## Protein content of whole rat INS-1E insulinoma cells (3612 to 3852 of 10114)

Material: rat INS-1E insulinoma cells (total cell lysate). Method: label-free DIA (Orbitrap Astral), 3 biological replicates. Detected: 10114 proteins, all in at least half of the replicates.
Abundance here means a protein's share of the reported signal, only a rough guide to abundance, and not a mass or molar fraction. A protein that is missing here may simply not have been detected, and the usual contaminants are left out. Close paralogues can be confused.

  DENN domain containing 4C (Dennd4c); 28 ppm
  Bifunctional FAD diphosphatase/FAD synthase (Flad1); 28 ppm
  Intersectin 2 (Itsn2); 28 ppm
  Activating transcription factor 1 (Atf1); 28 ppm
  Secretory carrier-associated membrane protein 5 (Scamp5); 28 ppm
  RAS p21 protein activator 4 (Rasa4); 28 ppm
  CAP-GLY domain containing linker protein 1 (Clip1); 28 ppm
  XPC complex subunit, DNA damage recognition and repair factor (Xpc); 28 ppm
  Coiled-coil domain-containing protein 174 (Ccdc174); 28 ppm
  Dehydrogenase/reductase SDR family member 7B (Dhrs7b); 28 ppm
  Bifunctional UDP-N-acetylglucosamine 2-epimerase/N-acetylmannosamine kinase (Gne); 28 ppm
  Sphingomyelin phosphodiesterase 2 (Smpd2); 28 ppm
  Intracellular hyaluronan-binding protein 4 (Habp4); 28 ppm
  Methyl-CpG-binding protein 2 (Mecp2); 28 ppm
  ATP-dependent RNA helicase (Ddx51); 28 ppm
  Choline/ethanolaminephosphotransferase 1 (Cept1); 28 ppm
  Exportin-T (Xpot); 28 ppm
  Src kinase-associated phosphoprotein 2 (Skap2); 28 ppm
  Protein GPR107 (Gpr107); 28 ppm
  Carnitine O-acetyltransferase (Crat); 28 ppm
  Synaptosomal-associated protein 47 (Snap47); 28 ppm
  Clusterin (Clu); 28 ppm
  Glycosylphosphatidylinositol anchor attachment 1 (Gpaa1); 28 ppm
  DNA polymerase delta subunit 3 (Pold3); 28 ppm
  Serine/arginine-rich splicing factor 9 (Srsf9); 28 ppm
  Glutamate receptor interacting protein 1 (Grip1); 28 ppm
  UDP-GalNAc:beta-1,3-N-acetylgalactosaminyltransferase 1 (B3galnt1); 28 ppm
  CCR4-NOT transcription complex subunit 10 (Cnot10); 28 ppm
  Serine/threonine-protein kinase A-Raf (Araf); 28 ppm
  Small ribosomal subunit protein uS15m (Mrps15); 28 ppm
  Synapse-associated protein 1 (Syap1); 28 ppm
  3'-5' RNA helicase YTHDC2 (Ythdc2); 28 ppm
  leucine--tRNA ligase (Lars2); 28 ppm
  Exocyst complex component 7 (Exoc7); 28 ppm
  E3 ubiquitin-protein ligase MIB1 (Mib1); 28 ppm
  Serine/threonine-protein kinase Nek9 (Nek9); 28 ppm
  Endosome-lysosome associated apoptosis and autophagy regulator family member 2 (Elapor2); 28 ppm
  Exocyst complex component 8 (Exoc8); 28 ppm
  Exostosin-like glycosyltransferase 3 (Extl3); 28 ppm
  Disco-interacting protein 2 homolog A (Dip2a); 28 ppm
  FH2 domain-containing protein 1 (Fhdc1); 28 ppm
  Serine/threonine-protein phosphatase 2A 56 kDa regulatory subunit (Ppp2r5a); 28 ppm
  Putative pre-mRNA-splicing factor ATP-dependent RNA helicase DHX32 (Dhx32); 28 ppm
  NADH dehydrogenase [ubiquinone] 1 beta subcomplex subunit 8, mitochondrial (Ndufb8); 28 ppm
  Pituitary tumor-transforming gene 1 protein-interacting protein (Pttg1ip); 28 ppm
  Kynurenine--oxoglutarate transaminase 1 (Kyat1); 28 ppm
  Iron-sulfur cluster assembly 1 homolog, mitochondrial (Isca1); 28 ppm
  Pre-mRNA-processing factor 17 (Cdc40); 28 ppm
  GPI-anchor transamidase (Pigk); 27 ppm
  G protein-coupled receptor associated sorting protein 2 (Gprasp2); 27 ppm
  Vacuolar protein sorting-associated protein 33B (Vps33b); 27 ppm
  CTD small phosphatase-like protein 2 (Ctdspl2); 27 ppm
  Alpha-1B-glycoprotein (A1bg); 27 ppm
  Calcineurin-binding protein cabin-1 (Cabin1); 27 ppm
  Neudesin (Nenf); 27 ppm
  FXYD domain-containing ion transport regulator 6 (Fxyd6); 27 ppm
  WASP homolog associated with actin, golgi membranes and microtubules (Whamm); 27 ppm
  Calmodulin-regulated spectrin-associated protein 2 (Camsap2); 27 ppm
  WD repeat-containing protein 91 (Wdr91); 27 ppm
  Transmembrane 9 superfamily member 1 (Tm9sf1); 27 ppm
  N-terminal amino-acid N(alpha)-acetyltransferase NatA (Txnl4a); 27 ppm
  Protein argonaute-3 (Ago3); 27 ppm
  Kinesin-like protein (Kif3a); 27 ppm
  Sestrin 2 (Sesn2); 27 ppm
  Geranylgeranyl pyrophosphate synthase (Ggps1); 27 ppm
  Cadherin-4 (Cdh4); 27 ppm
  sn-1-specific diacylglycerol lipase ABHD11 (Abhd11); 27 ppm
  FERM domain-containing protein 8 (Frmd8); 27 ppm
  TBC1 domain family, member 8 (Tbc1d8); 27 ppm
  Sterile alpha motif domain containing 4B (Samd4b); 27 ppm
  Ribosome biogenesis protein BRX1 homolog (Brix1); 27 ppm
  RAN binding protein 9 (Ranbp9); 27 ppm
  Serine--tRNA ligase, mitochondrial (Sars2); 27 ppm
  Large ribosomal subunit protein uL16m (Mrpl16); 27 ppm
  Phosphatidylinositol 4-kinase alpha (Pi4ka); 27 ppm
  Lectin, mannose-binding 2-like (Lman2l); 27 ppm
  F-box only protein 30 (Fbxo30); 27 ppm
  Protein-serine/threonine kinase (Pdk1); 27 ppm
  DNA polymerase delta subunit 2 (Pold2); 27 ppm
  Zinc finger CCCH type containing 7 A (Zc3h7a); 27 ppm
  Calmodulin-regulated spectrin-associated protein 1 (Camsap1); 27 ppm
  Oxysterol-binding protein (Osbpl11); 27 ppm
  Leucine-rich repeat-containing protein 41 (Lrrc41); 27 ppm
  Deoxyuridine 5'-triphosphate nucleotidohydrolase (Dut); 27 ppm
  Actin, gamma-enteric smooth muscle (Actg2); 27 ppm
  WD repeat-containing protein 7 (Wdr7); 27 ppm
  E3 ubiquitin-protein ligase (Ubr2); 27 ppm
  Conserved oligomeric Golgi complex subunit 8 (Cog8); 27 ppm
  Oxaloacetate tautomerase Fahd2a, mitochondrial (Fahd2a); 27 ppm
  Mortality factor 4-like protein 1 (Morf4l1); 27 ppm
  Zinc finger protein 740 (Znf740); 27 ppm
  Nesprin-2 (Syne2); 27 ppm
  tRNA (guanine-N(7)-)-methyltransferase (Mettl1); 27 ppm
  Small ribosomal subunit protein uS5m (Mrps5); 27 ppm
  PNMA family member 2 (Pnma2); 27 ppm
  Glycerol-3-phosphate dehydrogenase (Gpd1l); 27 ppm
  Integral membrane protein 2C (Itm2c); 27 ppm
  Polypyrimidine tract-binding protein 2 (Ptbp2); 27 ppm
  DnaJ heat shock protein family (Hsp40) member B12 (Dnajb12); 27 ppm
  Discs large MAGUK scaffold protein 2 (Dlg2); 27 ppm
  Polypeptide N-acetylgalactosaminyltransferase 1 (Galnt1); 27 ppm
  Hyaluronan-mediated motility receptor (Hmmr); 27 ppm
  Phosphatidylinositol-3,5-bisphosphate 3-phosphatase MTMR6 (Mtmr6); 27 ppm
  Glutamine-rich 1 (Qrich1); 27 ppm
  UDP-glucose 4-epimerase (Gale); 27 ppm
  Exonuclease 3'-5' domain containing 2 (Exd2); 27 ppm
  Sorting nexin (Snx18); 27 ppm
  Transmembrane protein 131 (Tmem131); 27 ppm
  Telomerase protein component 1 (Tep1); 27 ppm
  Protein SON (Son); 27 ppm
  Putative divalent cation/proton antiporter TMEM165 (Tmem165); 27 ppm
  Dual serine/threonine and tyrosine protein kinase (Dstyk); 27 ppm
  NAD-dependent protein deacylase sirtuin-5, mitochondrial (Sirt5); 27 ppm
  Zinc transporter 7 (Slc30a7); 27 ppm
  Arf-GAP with GTPase, ANK repeat and PH domain-containing protein 3 (Agap3); 27 ppm
  YLP motif-containing protein 1 (Ylpm1); 27 ppm
  Poly(ADP-ribose) glycohydrolase (Parg); 27 ppm
  Serum paraoxonase/arylesterase 2 (Pon2); 27 ppm
  Golgi transport 1A (Golt1a); 27 ppm
  Plasmolipin (Pllp); 27 ppm
  Bridge-like lipid transfer protein family member 1 (Bltp1); 27 ppm
  ORMDL sphingolipid biosynthesis regulator 2 (Ormdl2); 27 ppm
  RNA-binding protein PNO1 (Pno1); 27 ppm
  Phosphatidylinositol glycan anchor biosynthesis, class T (Pigt); 27 ppm
  WWC family member 3 (Wwc3); 27 ppm
  Forkhead box A2 (Foxa2); 27 ppm
  Ankyrin repeat domain 13D (Ankrd13d); 27 ppm
  NOC2-like nucleolar associated transcriptional repressor (Noc2l); 27 ppm
  Calpain small subunit 1 (Capns1); 27 ppm
  Ankyrin repeat and SAM domain-containing protein 1A (Anks1a); 27 ppm
  Uracil phosphoribosyltransferase homolog (Uprt); 27 ppm
  SOS Ras/Rac guanine nucleotide exchange factor 1 (Sos1); 27 ppm
  Large ribosomal subunit protein bL34m (Mrpl34); 27 ppm
  FRY like transcription coactivator (Fryl); 27 ppm
  Transmembrane protein 130 (Tmem130); 27 ppm
  Chloride channel CLIC-like protein 1 (Clcc1); 27 ppm
  DnaJ heat shock protein family (Hsp40) member C28 (Dnajc28); 27 ppm
  Zinc finger protein 706 (Zfp706); 26 ppm
  Capping protein regulator and myosin 1 linker 1 (Carmil1); 26 ppm
  SH3 domain-binding protein 1 (Sh3bp1); 26 ppm
  Wolframin ER transmembrane glycoprotein (Wfs1); 26 ppm
  Sigma non-opioid intracellular receptor 1 (Sigmar1); 26 ppm
  protein-ribulosamine 3-kinase (Fn3krp); 26 ppm
  Large ribosomal subunit protein mL43 (Mrpl43); 26 ppm
  Phosphatidylinositol 5-phosphate 4-kinase type-2 beta (Pip4k2b); 26 ppm
  MAP7 domain-containing protein 1 (Map7d1); 26 ppm
  Cellular repressor of E1A-stimulated genes 1 (Creg1); 26 ppm
  Zinc finger BED-type containing 5 (Zbed5); 26 ppm
  Phosphorylase b kinase regulatory subunit (Phka2); 26 ppm
  Sperm antigen with calponin homology and coiled-coil domains 1 (Specc1); 26 ppm
  RNA polymerase II-associated factor 1 homolog (Paf1); 26 ppm
  Cytochrome c oxidase assembly protein COX20, mitochondrial (Cox20); 26 ppm
  Nucleolar protein 10 (Nol10); 26 ppm
  Leucine zipper protein 1 (Luzp1); 26 ppm
  Pre-mRNA-splicing factor RBM22 (Rbm22); 26 ppm
  Dystroglycan 1 (Dag1); 26 ppm
  Single-stranded DNA binding protein 2 (Ssbp2); 26 ppm
  Microfibrillar-associated protein 1A (Mfap1a); 26 ppm
  Ring finger protein 26 (Rnf26); 26 ppm
  NADH dehydrogenase [ubiquinone] 1 beta subcomplex subunit 1 (Ndufb1); 26 ppm
  Mediator complex subunit 12 (Med12); 26 ppm
  Steroid receptor RNA activator 1 (Sra1); 26 ppm
  Influenza virus NS1A binding protein (Ivns1abp); 26 ppm
  Ubiquitin-conjugating enzyme E2R 2 (Ube2r2); 26 ppm
  Tafazzin family protein (Tafazzin); 26 ppm
  RAB11-binding protein RELCH (Relch); 26 ppm
  SPT4 homolog, DSIF elongation factor subunit (Supt4h1); 26 ppm
  Torsin-1A-interacting protein 2 (Tor1aip2); 26 ppm
  DNA ligase (Lig3); 26 ppm
  Mediator of RNA polymerase II transcription subunit 14 (Med14); 26 ppm
  Large ribosomal subunit protein mL44 (Mrpl44); 26 ppm
  Family with sequence similarity 114, member A1 (Fam114a1); 26 ppm
  Golgi transport 1B (Golt1b); 26 ppm
  Hepatocyte growth factor receptor (Met); 26 ppm
  BPTF-associated chromatin complex component 1 (Rnasek); 26 ppm
  Actin-related protein 5 (Actr5); 26 ppm
  DNA-dependent protein kinase catalytic subunit (Prkdc); 26 ppm
  PHD finger protein 6 (Phf6); 26 ppm
  Stress-activated protein kinase JNK (Mapk10); 26 ppm
  Protein 4.1 (Epb41); 26 ppm
  Ceramide transfer protein (Cert1); 26 ppm
  SAP30 binding protein (Sap30bp); 26 ppm
  BRCA1 interacting helicase 1 (Ints2); 26 ppm
  FYN-binding protein 1 (Fyb1); 26 ppm
  Cytoplasmic protein (Nck1); 26 ppm
  Mitofusin-2 (Mfn2); 26 ppm
  Syntaxin binding protein 5L (Stxbp5l); 26 ppm
  Transmembrane and coiled-coil domains 3 (Tmco3); 26 ppm
  Transmembrane protein 63B (Tmem63b); 26 ppm
  F-box protein 2 (Fbxo2); 26 ppm
  Spermatogenesis-defective protein 39 homolog (Vipas39); 26 ppm
  KIAA0319 like (Kiaa0319l); 26 ppm
  Golgi SNAP receptor complex member 1 (Gosr1); 26 ppm
  Replication protein A 14 kDa subunit (Rpa3l1); 26 ppm
  WW and C2 domain containing 1 (Wwc1); 26 ppm
  E3 ubiquitin-protein ligase RNF14 (Rnf14); 26 ppm
  RNA-binding protein 47 (Rbm47); 26 ppm
  Protein phosphatase 1 regulatory subunit (Ppp1r3d); 26 ppm
  ATPase WRNIP1 (Wrnip1); 26 ppm
  Palmitoyl-protein thioesterase ABHD10, mitochondrial (Abhd10); 26 ppm
  Chaperone Ric-8A (Ric8a); 26 ppm
  TAP binding protein (Tapbp); 26 ppm
  Ring finger protein 213 (Rnf213); 26 ppm
  Plakophilin-2 (Pkp2); 26 ppm
  Alpha-1,6-mannosylglycoprotein 6-beta-N-acetylglucosaminyltransferase A (Mgat5); 26 ppm
  Syntaxin-binding protein 5 (Stxbp5); 26 ppm
  Phosphopantothenate--cysteine ligase (Ppcs); 26 ppm
  Thioredoxin domain-containing protein 9 (Txndc9); 26 ppm
  SH3 and multiple ankyrin repeat domains 2 (Shank2); 26 ppm
  RNA binding motif protein 26 (Rbm26); 26 ppm
  Cysteine protease ATG4B (Atg4b); 26 ppm
  NGFI-A-binding protein 1 (Nab1); 26 ppm
  Immunity-related GTPase family M member 2 (Irgm2); 26 ppm
  2-oxoisovalerate dehydrogenase subunit beta, mitochondrial (Bckdhb); 26 ppm
  Probable E3 ubiquitin-protein ligase IRF2BPL (Irf2bpl); 25 ppm
  Armadillo repeat containing, X-linked 2 (Armcx2); 25 ppm
  Ras and Rab interactor 2 (Rin2); 25 ppm
  EEF1A lysine methyltransferase 2 (Eef1akmt2); 25 ppm
  Integrin-linked kinase-associated serine/threonine phosphatase 2C (Ilkap); 25 ppm
  Complement component receptor 1-like protein (Cr1l); 25 ppm
  Activating signal cointegrator 1 complex subunit 2 (Ascc2); 25 ppm
  NFU1 iron-sulfur cluster scaffold homolog, mitochondrial (Nfu1); 25 ppm
  Cell adhesion molecule 1 (Cadm1); 25 ppm
  Fatty acid-binding protein, heart (Fabp3); 25 ppm
  Serine/threonine-protein phosphatase 1 regulatory subunit 10 (Ppp1r10); 25 ppm
  Mannose-1-phosphate guanylyltransferase regulatory subunit alpha (Gmppa); 25 ppm
  Transcription initiation factor IIB (Gtf2b); 25 ppm
  tRNA wybutosine-synthesizing protein 4 (Lcmt2); 25 ppm
  Palmitoyl thioesterase CPT1C (Cpt1c); 25 ppm
  Dynamin-binding protein (Dnmbp); 25 ppm
  High affinity copper uptake protein 1 (Slc31a1); 25 ppm
  5'-3' exoribonuclease 1 (Xrn1); 25 ppm
  NLR family member X1 (Nlrx1); 25 ppm
  Cytochrome c oxidase subunit 5A, mitochondrial (Cox5a); 25 ppm
  Delta-like protein (Jag2); 25 ppm
  Fibronectin type-III domain-containing protein 3A (Fndc3a); 25 ppm
  Protein phosphatase 1 regulatory subunit 14 (Ppp1r14b); 25 ppm
  Reticulocalbin-2 (Rcn2); 25 ppm
  1-phosphatidylinositol 4,5-bisphosphate phosphodiesterase beta-1 (Plcb1); 25 ppm
  Suppressor of tumorigenicity 14 protein homolog (St14); 25 ppm
  Serine/threonine-protein kinase TAO3 (Taok3); 25 ppm